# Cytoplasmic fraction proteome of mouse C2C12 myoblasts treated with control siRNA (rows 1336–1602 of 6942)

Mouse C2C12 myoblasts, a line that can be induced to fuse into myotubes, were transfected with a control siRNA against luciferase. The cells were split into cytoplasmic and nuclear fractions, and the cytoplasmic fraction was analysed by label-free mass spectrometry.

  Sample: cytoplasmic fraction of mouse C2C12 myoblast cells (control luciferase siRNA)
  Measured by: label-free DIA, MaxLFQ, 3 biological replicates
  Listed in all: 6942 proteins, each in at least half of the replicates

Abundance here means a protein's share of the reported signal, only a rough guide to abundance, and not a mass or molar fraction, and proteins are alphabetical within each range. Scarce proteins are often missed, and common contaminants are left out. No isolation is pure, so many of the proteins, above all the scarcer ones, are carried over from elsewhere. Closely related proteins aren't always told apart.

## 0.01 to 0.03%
AP2-associated protein kinase 1 (Aak1): known location: cell membrane and membrane; Acetyl-CoA carboxylase 1 (Acaca): known location: cytoplasm and cytosol; Fatty acid CoA ligase Acsl3 (Acsl3): known location: mitochondrion and peroxisome; Alpha-adducin (Add1): known location: cytoplasm and cytoskeleton; 2-aminoethanethiol dioxygenase (Ado); N(4)-(beta-N-acetylglucosaminyl)-L-asparaginase (Aga): known location: lysosome; Arf-GAP domain and FG repeat-containing protein 1 (Agfg1): known location: nucleus and cytoplasmic vesicle; Protein argonaute-2 (Ago2): known location: cytoplasm and p-body; Proline-rich AKT1 substrate 1 (Akt1s1): known location: cytoplasm and cytosol; Aldehyde dehydrogenase, dimeric NADP-preferring (Aldh3a1): known location: cytoplasm; 4-trimethylaminobutyraldehyde dehydrogenase (Aldh9a1): known location: cytoplasm and cytosol; Anaphase-promoting complex subunit 4 (Anapc4): known location: nucleus; Rabankyrin-5 (Ankfy1): known location: cytoplasm and endosome membrane; Mineralization regulator ANKH (Ankh): known location: cell membrane; AP-1 complex subunit beta-1 (Ap1b1): known location: cytoplasmic vesicle and clathrin-coated vesicle membrane.
AP-1 complex subunit mu-1 (Ap1m1): known location: Golgi and cytoplasmic vesicle; AP-3 complex subunit mu-1 (Ap3m1): known location: Golgi and cytoplasmic vesicle membrane; Adipocyte plasma membrane-associated protein (Apmap): known location: membrane; MICOS complex subunit Mic26 (Apoo): known location: mitochondrion and endoplasmic reticulum; Rho guanine nucleotide exchange factor 1 (Arhgef1): known location: cytoplasm and membrane; ADP-ribosylation factor-like protein 1 (Arl1): known location: Golgi and membrane; Armadillo repeat-containing protein 6 (Armc6); Arpin (Arpin): known location: cell projection and lamellipodium; Arf-GAP with SH3 domain, ANK repeat and PH domain-containing protein 1 (Asap1): known location: cytoplasm and membrane; V-type proton ATPase subunit d 1 (Atp6v0d1): known location: membrane and lysosome; Ataxin-2 (Atxn2): known location: cytoplasm; Bromodomain adjacent to zinc finger domain protein 2A (Baz2a): known location: nucleus and nucleolus; UPF0696 protein C11orf68 homolog (Bles03); Flavin reductase (NADPH) (Blvrb): known location: cytoplasm; Calcium/calmodulin-dependent protein kinase type 1 (Camk1): known location: cytoplasm and nucleus.
Calcium/calmodulin-dependent protein kinase type II subunit gamma (Camk2g): known location: sarcoplasmic reticulum membrane; Caspase-6 (Casp6): known location: cytoplasm and nucleus; Caveolin-1 (Cav1): known location: Golgi and cell membrane; Core-binding factor subunit beta (Cbfb): known location: nucleus; CD2-associated protein (Cd2ap): known location: cytoplasm and cytoskeleton; Cdc42 effector protein 1 (Cdc42ep1): known location: endomembrane system and cytoplasm; Cyclin-dependent kinase 11B (Cdk11b); Craniofacial development protein 1 (Cfdp1): known location: chromosome and centromere; Charged multivesicular body protein 1B1 (Chmp1b1/Chmp1b2): known location: cytoplasm and cytosol; CCR4-NOT transcription complex subunit 1 (Cnot1): known location: cytoplasm and p-body; Bifunctional coenzyme A synthase (Coasy): known location: cytoplasm and mitochondrion; Coatomer subunit gamma-2 (Copg2): known location: cytoplasm and cytosol; COP9 signalosome complex subunit 7a (Cops7a): known location: cytoplasm and nucleus; Carboxypeptidase D (Cpd): known location: cell membrane; Cartilage-associated protein (Crtap): known location: secreted and extracellular space.
Casein kinase I isoform alpha (Csnk1a1): known location: cytoplasm and cytoskeleton; C-terminal-binding protein 1 (Ctbp1): known location: cytoplasm and nucleus; Catenin beta-1 (Ctnnb1): known location: cytoplasm and nucleus; Lysosomal protective protein (Ctsa): known location: lysosome; Cytohesin-3 (Cyth3): known location: cytoplasm and cytosol; Small ribosomal subunit protein mS29 (Dap3): known location: mitochondrion; DDB1- and CUL4-associated factor 8 (Dcaf8): known location: nucleus and cytoplasm; Nucleolar RNA helicase 2 (Ddx21): known location: nucleus and nucleolus; DnaJ homolog subfamily C member 10 (Dnajc10): known location: endoplasmic reticulum; DnaJ homolog subfamily C member 2 (Dnajc2): known location: nucleus and cytoplasm; DnaJ homolog subfamily C member 3 (Dnajc3): known location: endoplasmic reticulum; DnaJ homolog subfamily C member 9 (Dnajc9): known location: nucleus and cytoplasm; Dual specificity protein phosphatase 3 (Dusp3): known location: nucleus and cytoplasm; Dynein light chain Tctex-type 1 (Dynlt1): known location: Golgi and cytoplasm; Endothelin-converting enzyme 1 (Ece1): known location: cell membrane.
Early endosome antigen 1 (Eea1): known location: cytoplasm and early endosome membrane; 116 kDa U5 small nuclear ribonucleoprotein component (Eftud2): known location: nucleus; Translation initiation factor eIF2B subunit alpha (Eif2b1): known location: cytoplasm and cytosol; Translation initiation factor eIF2B subunit epsilon (Eif2b5): known location: cytoplasm and cytosol; Elongator complex protein 4 (Elp4): known location: cytoplasm and nucleus; ER membrane protein complex subunit 2 (Emc2): known location: endoplasmic reticulum; Gamma-enolase (Eno2): known location: cytoplasm and cell membrane; Ephrin type-A receptor 2 (Epha2): known location: cell membrane and cell projection; Epidermal growth factor receptor substrate 15-like 1 (Eps15l1): known location: cell membrane and nucleus; Persulfide dioxygenase ETHE1, mitochondrial (Ethe1): known location: cytoplasm and nucleus; Exocyst complex component 3 (Exoc3): known location: cytoplasm and perinuclear region; Exocyst complex component 4 (Exoc4): known location: midbody and midbody ring; Fatty acid desaturase 3 (Fads3): known location: endoplasmic reticulum; Protein FAM50A (Fam50a): known location: nucleus; F-box only protein 6 (Fbxo6): known location: cytoplasm.
Ferrochelatase, mitochondrial (Fech): known location: mitochondrion; Peptidyl-prolyl cis-trans isomerase FKBP8 (Fkbp8): known location: mitochondrion; Alpha-ketoglutarate-dependent dioxygenase FTO (Fto): known location: nucleus and cytoplasm; N-acetylgalactosamine kinase (Galk2); Glutamine amidotransferase-like class 1 domain-containing protein 1 (Gatd1): known location: secreted and early endosome; Glutamine--fructose-6-phosphate aminotransferase [isomerizing] 1 (Gfpt1); ARF GTPase-activating protein GIT1 (Git1): known location: cytoplasm and presynapse; Golgi apparatus protein 1 (Glg1): known location: cell membrane and Golgi; Golgi-associated plant pathogenesis-related protein 1 (Glipr2): known location: Golgi; N-acetylglucosamine-6-sulfatase (Gns): known location: lysosome; Growth factor receptor-bound protein 2 (Grb2): known location: nucleus and cytoplasm; G-rich sequence factor 1 (Grsf1): known location: mitochondrion; Glycogen synthase kinase-3 beta (Gsk3b): known location: cytoplasm and nucleus; General transcription factor IIF subunit 2 (Gtf2f2): known location: nucleus; H-2 class I histocompatibility antigen, D-K alpha chain (H2-D1): known location: membrane.
E3 ubiquitin-protein ligase HECTD1 (Hectd1); Beta-hexosaminidase subunit alpha (Hexa): known location: lysosome; HCLS1-binding protein 3 (Hs1bp3); Hsp70-binding protein 1 (Hspbp1); Interferon-induced transmembrane protein 2 (Ifitm2): known location: cell membrane and lysosome; Insulin-like growth factor 2 mRNA-binding protein 2 (Igf2bp2): known location: nucleus and cytoplasm; Interleukin enhancer-binding factor 3 (Ilf3): known location: nucleus and nucleolus; Integrin-linked kinase-associated serine/threonine phosphatase 2C (Ilkap): known location: cytoplasm; IST1 homolog (Ist1): known location: cytoplasmic vesicle and cytoplasm; Integrin alpha-3 (Itga3): known location: cell membrane and cell projection; Inosine triphosphate pyrophosphatase (Itpa): known location: cytoplasm; Isovaleryl-CoA dehydrogenase, mitochondrial (Ivd): known location: mitochondrion; Protein IWS1 homolog (Iws1): known location: nucleus; Kinesin-like protein KIF2A (Kif2a): known location: cytoplasm and cytoskeleton; Importin subunit alpha-3 (Kpna4): known location: cytoplasm and nucleus.
Kinectin (Ktn1): known location: endoplasmic reticulum; Laminin subunit beta-1 (Lamb1): known location: secreted and extracellular space; Lysocardiolipin acyltransferase 1 (Lclat1): known location: endoplasmic reticulum; Mitochondrial proton/calcium exchanger protein (Letm1): known location: mitochondrion; DNA ligase 1 (Lig1): known location: nucleus; LIM domain and actin-binding protein 1 (Lima1): known location: cytoplasm and cell junction; Lysophospholipid acyltransferase 5 (Lpcat3): known location: endoplasmic reticulum; Leucine-rich repeat and calponin homology domain-containing protein 1 (Lrch1): known location: cytoplasm; Leucine-rich repeat-containing protein 40 (Lrrc40); Leucine-rich repeat-containing protein 47 (Lrrc47); U6 snRNA-associated Sm-like protein LSm4 (Lsm4): known location: nucleus; U6 snRNA-associated Sm-like protein LSm8 (Lsm8): known location: nucleus; Putative RNA-binding protein Luc7-like 1 (Luc7l); Acyl-protein thioesterase 2 (Lypla2): known location: cytoplasm; Leucine zipper transcription factor-like protein 1 (Lztfl1): known location: cytoplasm.
Microtubule-associated protein 1S (Map1s): known location: nucleus and cytoplasm; Methionine aminopeptidase 2 (Metap2): known location: cytoplasm; Migration and invasion enhancer 1 (Mien1): known location: cytoplasm and cytosol; Molybdenum cofactor biosynthesis protein 1 (Mocs1); Mannosyl-oligosaccharide glucosidase (Mogs): known location: endoplasmic reticulum; Myosin phosphatase Rho-interacting protein (Mprip): known location: cytoplasm and cytoskeleton; 3-mercaptopyruvate sulfurtransferase (Mpst): known location: cytoplasm and mitochondrion; Large ribosomal subunit protein bL9m (Mrpl9): known location: mitochondrion; Small ribosomal subunit protein uS11m (Mrps11): known location: mitochondrion; Small ribosomal subunit protein uS17m (Mrps17): known location: mitochondrion; Small ribosomal subunit protein uS9m (Mrps9): known location: mitochondrion; DNA mismatch repair protein Msh2 (Msh2): known location: nucleus and chromosome; DNA mismatch repair protein Msh6 (Msh6): known location: nucleus and chromosome; Multivesicular body subunit 12A (Mvb12a): known location: cytoplasm and cytoskeleton; Diphosphomevalonate decarboxylase (Mvd): known location: cytoplasm.
Unconventional myosin-XVIIIa (Myo18a): known location: Golgi and cytoplasm; Unconventional myosin-Ie (Myo1e): known location: cytoplasm and cell junction; Non-SMC condensin I complex, subunit G (Ncapg); Nuclear cap-binding protein subunit 1 (Ncbp1): known location: nucleus and cytoplasm; Neurochondrin (Ncdn): known location: cytoplasm and cytosol; Neutral cholesterol ester hydrolase 1 (Nceh1): known location: cell membrane and microsome; NADH dehydrogenase [ubiquinone] iron-sulfur protein 3, mitochondrial (Ndufs3): known location: mitochondrion; NADH dehydrogenase [ubiquinone] iron-sulfur protein 4, mitochondrial (Ndufs4): known location: mitochondrion; NADH dehydrogenase [ubiquinone] flavoprotein 1, mitochondrial (Ndufv1): known location: mitochondrion; Ribosome quality control complex subunit NEMF (Nemf): known location: cytoplasm and cytosol; Nestin (Nes); Nischarin (Nisch): known location: cell membrane and cytoplasm; Notchless protein homolog 1 (Nle1): known location: nucleus and nucleolus; Nuclear protein localization protein 4 homolog (Nploc4): known location: cytoplasm and cytosol; Ribosyldihydronicotinamide dehydrogenase [quinone] (Nqo2): known location: cytoplasm.
Nuclear receptor-binding protein (Nrbp1): known location: cytoplasm and cell cortex; NudC domain-containing protein 1 (Nudcd1): known location: cytoplasm and nucleus; Nuclear pore complex protein Nup54 (Nup54): known location: nucleus and nuclear pore complex; Beta-parvin (Parvb): known location: cell junction and focal adhesion; Protein PBDC1 (Pbdc1); Prenylcysteine oxidase 1 (Pcyox1): known location: lysosome; Programmed cell death protein 6 (Pdcd6): known location: endoplasmic reticulum and cytoplasmic vesicle; Platelet-derived growth factor receptor beta (Pdgfrb): known location: cell membrane and cytoplasmic vesicle; PDZ and LIM domain protein 2 (Pdlim2): known location: cytoplasm and cytoskeleton; Xaa-Pro dipeptidase (Pepd); Phosphatidylinositol 4-phosphate 5-kinase type-1 gamma (Pip5k1c): known location: cell membrane and endomembrane system; Phosphatidylinositol transfer protein beta isoform (Pitpnb): known location: Golgi and endoplasmic reticulum; Procollagen-lysine,2-oxoglutarate 5-dioxygenase 2 (Plod2): known location: rough endoplasmic reticulum membrane; Mitochondrial-processing peptidase subunit beta (Pmpcb): known location: mitochondrion; GDP-fucose protein O-fucosyltransferase 2 (Pofut2): known location: endoplasmic reticulum and Golgi.
Polymerase delta-interacting protein 2 (Poldip2): known location: mitochondrion and nucleus; Serine/threonine-protein phosphatase PP1-gamma catalytic subunit (Ppp1cc): known location: cytoplasm and nucleus; Protein phosphatase inhibitor 2 (Ppp1r2); Nuclear inhibitor of protein phosphatase 1 (Ppp1r8): known location: nucleus; Serine/threonine-protein phosphatase 2A 65 kDa regulatory subunit A beta isoform (Ppp2r1b); Protein phosphatase 3 catalytic subunit alpha (Ppp3ca): known location: cytoplasm and cell membrane; Serine/threonine-protein phosphatase 4 regulatory subunit 1 (Ppp4r1); Serine/threonine-protein phosphatase 5 (Ppp5c): known location: nucleus and cytoplasm; DNA primase large subunit (Prim2); cAMP-dependent protein kinase catalytic subunit beta (Prkacb): known location: cytoplasm and cell membrane; Protein PRRC1 (Prrc1): known location: Golgi and cytoplasm; Protein prune homolog 2 (Prune2): known location: cytoplasm; Prostacyclin synthase (Ptgis): known location: endoplasmic reticulum; Tyrosine-protein phosphatase non-receptor type 23 (Ptpn23): known location: nucleus and cytoplasm; Pumilio homolog 1 (Pum1): known location: cytoplasm and p-body.
Transcriptional regulator protein Pur-beta (Purb): known location: nucleus; Uncharacterized protein FLJ45252 homolog (Q6PIU9); Ras-related protein Rab-34 (Rab34): known location: cytoplasm and Golgi; Ras-related protein Rab-5A (Rab5a): known location: cell membrane and early endosome membrane; Ankycorbin (Rai14): known location: cytoplasm and cytoskeleton; Ribonucleoprotein PTB-binding 1 (Raver1): known location: nucleus and cytoplasm; Histone-binding protein RBBP4 (Rbbp4): known location: nucleus and chromosome; Replication factor C subunit 2 (Rfc2): known location: nucleus; Replication factor C subunit 4 (Rfc4): known location: nucleus; Rho-related GTP-binding protein RhoG (Rhog): known location: cell membrane; mRNA cap guanine-N(7) methyltransferase (Rnmt): known location: nucleus; Aminopeptidase B (Rnpep): known location: secreted; Replication protein A 32 kDa subunit (Rpa2): known location: nucleus and pml body; Replication protein A 14 kDa subunit (Rpa3): known location: nucleus; Ribosomal protein S6 kinase alpha-3 (Rps6ka3): known location: nucleus and cytoplasm.
Regulatory-associated protein of mTOR (Rptor): known location: cytoplasm and lysosome; Ras-related GTP-binding protein C (Rragc): known location: cytoplasm and nucleus; RNA 3'-terminal phosphate cyclase (RtcA): known location: nucleus and nucleoplasm; SCY1-like protein 2 (Scyl2): known location: cytoplasmic vesicle and clathrin-coated vesicle; Succinate dehydrogenase cytochrome b560 subunit, mitochondrial (Sdhc): known location: mitochondrion; SEC14-like protein 2 (Sec14l2): known location: cytoplasm and nucleus; Translocation protein SEC62 (Sec62): known location: endoplasmic reticulum; Septin-5 (Septin5): known location: cytoplasm and cytoskeleton; SH3 and PX domain-containing protein 2B (Sh3pxd2b): known location: cytoplasm and cell projection; Sigma non-opioid intracellular receptor 1 (Sigmar1): known location: nucleus and cytoplasmic vesicle; Sodium- and chloride-dependent taurine transporter (Slc6a6): known location: cell membrane; STE20-like serine/threonine-protein kinase (Slk): known location: cytoplasm; Stromal membrane-associated protein 1 (Smap1): known location: cell membrane; Small nuclear ribonucleoprotein-associated protein B (Snrpb/Snrpn): known location: cytoplasm and cytosol; Small nuclear ribonucleoprotein Sm D2 (Snrpd2): known location: cytoplasm and cytosol.
Sorting nexin-4 (Snx4): known location: early endosome and early endosome membrane; Sterol O-acyltransferase 1 (Soat1): known location: endoplasmic reticulum; Superoxide dismutase [Mn], mitochondrial (Sod2): known location: mitochondrion; Signal peptidase complex subunit 1 (Spcs1): known location: endoplasmic reticulum; Proto-oncogene tyrosine-protein kinase Src (Src): known location: cell membrane and mitochondrion; Signal recognition particle receptor subunit alpha (Srpra): known location: endoplasmic reticulum; Serine and arginine-rich-splicing factor 11 (Srsf11); Double-stranded RNA-binding protein Staufen homolog 1 (Stau1): known location: cytoplasm and rough endoplasmic reticulum; Serine/threonine-protein kinase 3 (Stk3): known location: cytoplasm and nucleus; Syntaxin-12 (Stx12): known location: endosome membrane and Golgi; Inactive C-alpha-formylglycine-generating enzyme 2 (Sumf2): known location: endoplasmic reticulum; Switch-associated protein 70 (Swap70): known location: cytoplasm and cell membrane; Serine/threonine-protein kinase TAO1 (Taok1): known location: cytoplasm; Threonine--tRNA ligase 2, cytoplasmic (Tars3): known location: cytoplasm and nucleus; FAST kinase domain-containing protein 4 (Tbrg4): known location: mitochondrion.
Transcription elongation regulator 1 (Tcerg1): known location: nucleus; tRNA (guanine(6)-N(2))-methyltransferase THUMP3 (Thumpd3): known location: cytoplasm; Mitochondrial import inner membrane translocase subunit Tim23 (Timm23): known location: mitochondrion; Mitochondrial import inner membrane translocase subunit TIM44 (Timm44): known location: mitochondrion; Transmembrane emp24 domain-containing protein 4 (Tmed4): known location: endoplasmic reticulum; Transmembrane p24-trafficking protein 7 (Tmed7); Transmembrane protein 106B (Tmem106b): known location: late endosome membrane and lysosome; Protein kish-A (Tmem167a): known location: Golgi; Transmembrane protein 263 (Tmem263): known location: membrane; Protein disulfide-isomerase TMX3 (Tmx3): known location: endoplasmic reticulum; Tensin-1 (Tns1): known location: cell surface and cell junction; Tensin-3 (Tns3): known location: cell junction and focal adhesion; Mitochondrial import receptor subunit TOM70 (Tomm70): known location: mitochondrion; Trafficking protein particle complex subunit 3 (Trappc3): known location: Golgi and endoplasmic reticulum; Trafficking protein particle complex subunit 5 (Trappc5): known location: Golgi and endoplasmic reticulum.
E3 ubiquitin-protein ligase TRIM32 (Trim32): known location: cytoplasm; E3 ubiquitin-protein ligase TRIP12 (Trip12): known location: nucleus and nucleoplasm; tRNA (uracil-5-)-methyltransferase homolog A (Trmt2a): known location: cytoplasm and cytosol; Tetraspanin-6 (Tspan6): known location: membrane; Pre-rRNA-processing protein TSR1 homolog (Tsr1): known location: nucleus and nucleolus; Tubulin alpha-8 chain (Tuba8): known location: cytoplasm and cytoskeleton; Gamma-tubulin complex component 4 (Tubgcp4): known location: cytoplasm and cytoskeleton; Ubiquitin-like modifier-activating enzyme 6 (Uba6); Ubiquitin-conjugating enzyme E2 S (Ube2s); Nucleolar transcription factor 1 (Ubtf): known location: nucleus and nucleolus; E3 UFM1-protein ligase 1 (Ufl1): known location: endoplasmic reticulum and cytoplasm; Cytochrome b-c1 complex subunit 1, mitochondrial (Uqcrc1): known location: mitochondrion; Utrophin (Utrn); Vesicle-associated membrane protein 8 (Vamp8): known location: lysosome and late endosome membrane; Non-selective voltage-gated ion channel VDAC1 (Vdac1): known location: mitochondrion and cell membrane.
Vacuolar ATPase assembly integral membrane protein Vma21 (Vma21): known location: endoplasmic reticulum and cytoplasmic vesicle; Vacuolar protein-sorting-associated protein 25 (Vps25): known location: cytoplasm and endosome membrane; Vacuolar protein sorting-associated protein 26B (Vps26b): known location: cytoplasm and membrane; VPS35 endosomal protein-sorting factor-like (Vps35l): known location: membrane and endosome; Actin-binding protein WASF2 (Wasf2): known location: cytoplasm and cytoskeleton; WASH complex subunit 1 (Washc1): known location: early endosome membrane and recycling endosome membrane; WASH complex subunit 5 (Washc5): known location: cytoplasm and cytosol; WW domain-binding protein 2 (Wbp2): known location: cytoplasm and nucleus; Wolframin (Wfs1): known location: endoplasmic reticulum and cytoplasmic vesicle; Exportin-T (Xpot): known location: nucleus and cytoplasm; 5'-3' exoribonuclease 2 (Xrn2): known location: nucleus and nucleolus; YTH domain-containing family protein 2 (Ythdf2): known location: cytoplasm and cytosol.